# Candida albicans PHR2, pH-responsive protein 2 [O13318]

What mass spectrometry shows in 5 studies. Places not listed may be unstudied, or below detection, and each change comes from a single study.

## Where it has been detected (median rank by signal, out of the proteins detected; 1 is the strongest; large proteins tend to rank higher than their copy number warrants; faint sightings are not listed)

- cultured cells; no. 350 of 3600 (3 studies, 260 to 560)
- bone marrow-derived macrophages (Mus musculus with Candida albicans); no. 2300 of 9300 (1 study)

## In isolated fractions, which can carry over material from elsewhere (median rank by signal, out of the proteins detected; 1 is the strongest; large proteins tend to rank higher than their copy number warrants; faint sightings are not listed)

- cultured cells, mitochondria; no. 460 of 2000 (1 study)

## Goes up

- YNB-NAG vs YNB minimal medium [Candida albicans SC5314 cells]: 2.2× (n=4)

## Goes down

- Spider medium vs YNB minimal medium [Candida albicans SC5314 cells]: 8× (n=4)